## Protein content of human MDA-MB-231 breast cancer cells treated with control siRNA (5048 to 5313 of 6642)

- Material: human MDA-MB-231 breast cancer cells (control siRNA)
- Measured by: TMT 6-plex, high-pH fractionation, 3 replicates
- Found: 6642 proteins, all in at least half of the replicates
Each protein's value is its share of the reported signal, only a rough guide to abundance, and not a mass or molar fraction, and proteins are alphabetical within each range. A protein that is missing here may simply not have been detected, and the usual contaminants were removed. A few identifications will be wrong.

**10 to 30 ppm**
- ATP-binding cassette sub-family C member 10 (ABCC10)
- Lysophosphatidic acid phosphatase type 6 (ACP6)
- AFG1-like ATPase (AFG1L)
- N(4)-(beta-N-acetylglucosaminyl)-L-asparaginase (AGA)
- Type-1 angiotensin II receptor-associated protein (AGTRAP)
- Activating molecule in BECN1-regulated autophagy protein 1 (AMBRA1)
- Ankyrin repeat and IBR domain-containing protein 1 (ANKIB1)
- Ankyrin repeat domain-containing protein 1 (ANKRD1)
- Ankyrin repeat domain-containing protein 40 (ANKRD40)
- Annexin (ANXA8L1)
- AP-3 complex subunit mu-2 (AP3M2)
- ADP-ribosylation factor-like protein 2-binding protein (ARL2BP)
- Armadillo repeat-containing X-linked protein 2 (ARMCX2)
- Activating signal cointegrator 1 complex subunit 2 (ASCC2)
- ASNSD1 upstream open reading frame protein (ASDURF)
- Autophagy-related protein 13 (ATG13)
- Autophagy-related protein 2 homolog B (ATG2B)
- Copper-transporting ATPase 2 (ATP7B)
- Biogenesis of lysosome-related organelles complex 1 subunit 1 (BLOC1S1)
- BRI3-binding protein (BRI3BP)
- Peregrin (BRPF1)
- Uncharacterized protein C14orf119 (C14orf119)
- Calcium-binding and coiled-coil domain-containing protein 1 (CALCOCO1)
- Guided entry of tail-anchored proteins factor CAMLG (CAMLG)
- Soluble calcium-activated nucleotidase 1 (CANT1)
- Coiled-coil domain-containing protein 186 (CCDC186)
- Coiled-coil domain-containing protein 85C (CCDC85C)
- Coiled-coil domain-containing protein 97 (CCDC97)
- Cyclin-K (CCNK)
- CD99 antigen (CD99)
- Pre-mRNA-processing factor 17 (CDC40)
- Cdc42 effector protein 1 (CDC42EP1)
- Cadherin-11 (CDH11)
- Cyclin-dependent kinase 19 (CDK19)
- Centromere protein Q (CENPQ)
- Centromere protein U (CENPU)
- Cilia- and flagella-associated protein 97 (CFAP97)
- Small ribosomal subunit protein mS37 (CHCHD1)
- N-chimaerin (CHN1)
- Cytosolic iron-sulfur assembly component 2A (CIAO2A)
- Cytosolic iron-sulfur assembly component 3 (CIAO3)
- Dual specificity protein kinase CLK3 (CLK3)
- CCR4-NOT transcription complex subunit 6 (CNOT6)
- Cytochrome c oxidase assembly factor 4 homolog, mitochondrial (COA4)
- Collagen alpha-2(IV) chain (COL4A2)
- COMM domain-containing protein 2 (COMMD2)
- Coronin-2A (CORO2A)
- Cytochrome c oxidase assembly protein COX20, mitochondrial (COX20)
- Cytoplasmic polyadenylation element-binding protein 4 (CPEB4)
- Cysteine-rich motor neuron 1 protein (CRIM1)
- Casein kinase I isoform gamma-1 (CSNK1G1)
- Cytoplasmic tRNA 2-thiolation protein 1 (CTU1)
- Sterol 26-hydroxylase, mitochondrial (CYP27A1)
- Cytochrome P450 2U1 (CYP2U1)
- Dephospho-CoA kinase domain-containing protein (DCAKD)
- Derlin-2 (DERL2)
- DnaJ homolog subfamily C member 25 (DNAJC25)
- 2-(3-amino-3-carboxypropyl)histidine synthase subunit 1 (DPH1)
- E3 ubiquitin-protein ligase DTX3L (DTX3L)
- tRNA-dihydrouridine(20) synthase [NAD(P)+]-like (DUS2)
- Cytoplasmic dynein 2 intermediate chain 2 (DYNC2I2)
- Dynein light chain Tctex-type 3 (DYNLT3)
- Dysferlin (DYSF)
- Peroxisomal bifunctional enzyme (EHHADH)
- Etoposide-induced protein 2.4 homolog (EI24)
- Receptor tyrosine-protein kinase erbB-2 (ERBB2)
- Serine protease FAM111A (FAM111A)
- Protein FAM118B (FAM118B)
- Fanconi anemia group G protein (FANCG)
- Protocadherin Fat 1 (FAT1)
- Protocadherin Fat 4 (FAT4)
- F-box/LRR-repeat protein 2 (FBXL2)
- F-box only protein 21 (FBXO21)
- rRNA-processing protein FCF1 homolog (FCF1)
- Tyrosine-protein kinase Fer (FER)
- FH1/FH2 domain-containing protein 3 (FHOD3)
- Protein FMC1 homolog (FMC1)
- Fucose-1-phosphate guanylyltransferase (FPGT)
- FERM domain-containing protein 8 (FRMD8)
- GDP-fucose protein O-fucosyltransferase 4 (FUT11)
- GAS2-like protein 1 (GAS2L1)
- Ganglioside-induced differentiation-associated protein 2 (GDAP2)
- Growth/differentiation factor 15 (GDF15)
- Glutamine synthetase (GLUL)
- Geminin (GMNN)
- Glucosamine-6-phosphate deaminase 2 (GNPDA2)
- Glycerophosphocholine phosphodiesterase GPCPD1 (GPCPD1)
- General transcription factor IIE subunit 1 (GTF2E1)
- Histone deacetylase 8 (HDAC8)
- Haloacid dehalogenase-like hydrolase domain-containing protein 3 (HDHD3)
- HLA class I histocompatibility antigen, alpha chain E (HLA-E)
- Hyaluronan mediated motility receptor (HMMR)
- Intraflagellar transport protein 52 homolog (IFT52)
- Intraflagellar transport protein 56 (IFT56)
- Interleukin-1 receptor accessory protein (IL1RAP)
- Inositol polyphosphate 5-phosphatase K (INPP5K)
- Integrator complex subunit 8 (INTS8)
- Integrator complex subunit 9 (INTS9)
- Integrin alpha-1 (ITGA1)
- Kunitz-type protease inhibitor 2 (K7EQZ3)
- Kinesin-like protein KIF7 (KIF7)
- Histone-lysine N-methyltransferase 2B (KMT2B)
- Krev interaction trapped protein 1 (KRIT1)
- Protein lin-54 homolog (LIN54)
- Lon protease homolog 2, peroxisomal (LONP2)
- Leupaxin (LPXN)
- Macoilin (MACO1)
- Calcium uniporter regulatory subunit MCUb, mitochondrial (MCUB)
- Mediator of RNA polymerase II transcription subunit 10 (MED10)
- Mediator of RNA polymerase II transcription subunit 21 (MED21)
- Myocyte-specific enhancer factor 2D (MEF2D)
- Lactadherin (MFGE8)
- Mesoderm induction early response protein 1 (MIER1)
- Melanophilin (MLPH)
- Mitochondrial pyruvate carrier 1 (MPC1)
- MORF4 family-associated protein 1 (MRFAP1)
- Large ribosomal subunit protein uL30m (MRPL30)
- Large ribosomal subunit protein bL35m (MRPL35)
- Small ribosomal subunit protein bS21m (MRPS21)
- Myocardin-related transcription factor B (MRTFB)
- Methionine-R-sulfoxide reductase B2, mitochondrial (MSRB2)
- Methionine-R-sulfoxide reductase B3 (MSRB3)
- ATP synthase F(0) complex subunit 8 (MT-ATP8)
- Mitochondrial fission process protein 1 (MTFP1)
- 5-formyltetrahydrofolate cyclo-ligase (MTHFS)
- Myosin-6 (MYH6)
- Probable N-acetyltransferase 14 (NAT14)
- Neuron navigator 1 (NAV1)
- NADH dehydrogenase [ubiquinone] 1 alpha subcomplex subunit 12 (NDUFA12)
- NADH dehydrogenase (ubiquinone) complex I, assembly factor 6 (NDUFAF6)
- Nuclear envelope integral membrane protein 1 (NEMP1)
- Protein NipSnap homolog 1 (NIPSNAP1)
- Nucleolar protein 9 (NOP9)
- GTPase NRas (NRAS)
- Nuclear receptor-binding factor 2 (NRBF2)
- Kinetochore-associated protein NSL1 homolog (NSL1)
- Numb-like protein (NUMBL)
- NTF2-related export protein 1 (NXT1)
- 2'-5'-oligoadenylate synthase-like protein (OASL)
- Obscurin-like protein 1 (OBSL1)
- 5-oxoprolinase (OPLAH)
- tRNA N6-adenosine threonylcarbamoyltransferase, mitochondrial (OSGEPL1)
- 3-oxoacyl-[acyl-carrier-protein] synthase, mitochondrial (OXSM)
- Serine/threonine-protein kinase PAK 6 (PAK6)
- Peptidyl-glycine alpha-amidating monooxygenase (PAM)
- Protein mono-ADP-ribosyltransferase PARP14 (PARP14)
- Poly [ADP-ribose] polymerase 2 (PARP2)
- Probable proline--tRNA ligase, mitochondrial (PARS2)
- Prenylcysteine oxidase 1-like (PCYOX1L)
- [Pyruvate dehydrogenase (acetyl-transferring)] kinase isozyme 2, mitochondrial (PDK2)
- All trans-polyprenyl-diphosphate synthase PDSS2 (PDSS2)
- Peroxisomal ATPase PEX6 (PEX6)
- 6-phosphofructo-2-kinase/fructose-2,6-bisphosphatase 4 (PFKFB4)
- Geranylgeranyl transferase type-1 subunit beta (PGGT1B)
- PHD finger protein 1 (PHF1)
- Lysine-specific demethylase PHF2 (PHF2)
- N-acetylglucosaminyl-phosphatidylinositol de-N-acetylase (PIGL)
- Phosphatidylinositol 4,5-bisphosphate 3-kinase catalytic subunit alpha isoform (PIK3CA)
- 1-phosphatidylinositol 3-phosphate 5-kinase (PIKFYVE)
- Plasminogen receptor (KT) (PLGRKT)
- PMS1 protein homolog 1 (PMS1)
- Patatin-like phospholipase domain-containing protein 2 (PNPLA2)
- POC1 centriolar protein homolog A (POC1A)
- DNA-directed RNA polymerases I and III subunit RPAC2 (POLR1D)
- DNA-directed RNA polymerases I, II, and III subunit RPABC2 (POLR2F)
- DNA-directed RNA polymerase II subunit RPB11-b2 (POLR2J3)
- Serum paraoxonase/arylesterase 2 (PON2)
- POU domain, class 2, transcription factor 1 (POU2F1)
- Peptidyl-prolyl cis-trans isomerase C (PPIC)
- Serine/threonine-protein phosphatase 2B catalytic subunit beta isoform (PPP3CB)
- Serine/threonine-protein phosphatase 6 regulatory subunit 2 (PPP6R2)
- Protein arginine N-methyltransferase 9 (PRMT9)
- Homologous-pairing protein 2 homolog (PSMC3IP)
- Proteasome assembly chaperone 4 (PSMG4)
- Protein prenyltransferase alpha subunit repeat-containing protein 1 (PTAR1)
- Peptidyl-tRNA hydrolase (PTRH1)
- 6-pyruvoyl tetrahydrobiopterin synthase (PTS)
- Pentraxin-related protein PTX3 (PTX3)
- R3H domain-containing protein 1 (R3HDM1)
- Ras-related protein Rab-24 (RAB24)
- Ras-related protein Rab-7L1 (RAB29)
- Ras-related protein Rab-8B (RAB8B)
- Rab GTPase-binding effector protein 2 (RABEP2)
- Helicase ARIP4 (RAD54L2)
- RNA guanine-N7 methyltransferase activating subunit (RAMAC)
- Ras-related protein Rap-2c (RAP2C)
- Receptor expression-enhancing protein 3 (REEP3)
- RELT-like protein 1 (RELL1)
- MHC class II regulatory factor RFX1 (RFX1)
- RecQ-mediated genome instability protein 2 (RMI2)
- E3 ubiquitin-protein ligase RNF113A (RNF113A)
- E3 ubiquitin-protein ligase RNF126 (RNF126)
- E3 ubiquitin-protein ligase RNF169 (RNF169)
- RPA-interacting protein (RPAIN)
- Ribosomal protein uL24-like (RPL26L1)
- Active regulator of SIRT1 (RPS19BP1)
- RNA polymerase I-specific transcription initiation factor RRN3 (RRN3)
- Arginine/serine-rich coiled-coil protein 2 (RSRC2)
- Protein RTEL1-TNFRSF6B (RTEL1-TNFRSF6B)
- Protein RUFY3 (RUFY3)
- Sentrin-specific protease 1 (SENP1)
- Serine incorporator 1 (SERINC1)
- SH3 domain-binding protein 5-like (SH3BP5L)
- SH3 domain-containing protein 19 (SH3D19)
- Monocarboxylate transporter 2 (SLC16A7)
- Glucose-6-phosphate exchanger SLC37A2 (SLC37A2)
- Zinc transporter ZIP10 (SLC39A10)
- Anion exchange protein 2 (SLC4A2)
- Sodium- and chloride-dependent taurine transporter (SLC6A6)
- Probable RNA polymerase II nuclear localization protein SLC7A6OS (SLC7A6OS)
- Mothers against decapentaplegic homolog 2 (SMAD2)
- SPRY domain-containing protein 4 (SPRYD4)
- Serum response factor (SRF)
- Microtubule nucleation factor SSNA1 (SSNA1)
- Metalloreductase STEAP3 (STEAP3)
- Serine/threonine-protein kinase STK11 (STK11)
- Syntaxin-binding protein 4 (STXBP4)
- Syntaxin-binding protein 5 (STXBP5)
- Surfeit locus protein 1 (SURF1)
- Protein SYNJ2BP-COX16 (SYNJ2BP-COX16)
- Transcription initiation factor TFIID subunit 8 (TAF8)
- TBC1 domain family member 17 (TBC1D17)
- TBC1 domain family member 22B (TBC1D22B)
- TATA box-binding protein-like 1 (TBPL1)
- Tudor and KH domain-containing protein (TDRKH)
- Telomeric repeat-binding factor 2-interacting protein 1 (TERF2IP)
- Alpha-globin transcription factor CP2 (TFCP2)
- Mitochondrial import inner membrane translocase subunit Tim17-B (TIMM17B)
- Serine/threonine-protein kinase tousled-like 1 (TLK1)
- Protein TMED8 (TMED8)
- BOS complex subunit TMEM147 (TMEM147)
- Transmembrane protein 237 (TMEM237)
- Tumor necrosis factor receptor superfamily member 21 (TNFRSF21)
- Protein-tyrosine sulfotransferase 1 (TPST1)
- Trafficking protein particle complex subunit 1 (TRAPPC1)
- Mitochondrial tRNA-specific 2-thiouridylase 1 (TRMU)
- TSC22 domain family protein 4 (TSC22D4)
- Tetratricopeptide repeat protein 17 (TTC17)
- Tubulin alpha chain-like 3 (TUBAL3)
- Tubulin beta-8 chain (TUBB8)
- Gamma-tubulin complex component 6 (TUBGCP6)
- Thioredoxin-interacting protein (TXNIP)
- Thioredoxin-like protein 4B (TXNL4B)
- Non-receptor tyrosine-protein kinase TYK2 (TYK2)
- UbiA prenyltransferase domain-containing protein 1 (UBIAD1)
- E3 ubiquitin-protein ligase UBR3 (UBR3)
- Ubiquitin carboxyl-terminal hydrolase 34 (USP34)
- Vacuolar protein sorting-associated protein 37A (VPS37A)
- Vacuolar protein sorting-associated protein 72 homolog (VPS72)
- WD repeat-containing protein 13 (WDR13)
- WD repeat domain phosphoinositide-interacting protein 4 (WDR45)
- WD repeat domain-containing protein 83 (WDR83)
- WD repeat-containing protein WRAP73 (WRAP73)
- Solute carrier family 53 member 1 (XPR1)
- Protein yippee-like 5 (YPEL5)
- Transcriptional regulator Kaiso (ZBTB33)
- Zinc finger CCHC domain-containing protein 3 (ZCCHC3)
- Palmitoyltransferase ZDHHC6 (ZDHHC6)
- Zinc finger FYVE domain-containing protein 1 (ZFYVE1)
- Zinc finger protein 143 (ZNF143)
- Zinc finger protein 546 (ZNF546)
- Zinc finger protein 574 (ZNF574)
- Zinc finger protein 668 (ZNF668)
- Zinc finger protein 714 (ZNF714)
- Box C/D snoRNA protein 1 (ZNHIT6)
- E3 ubiquitin-protein ligase ZNRF2 (ZNRF2)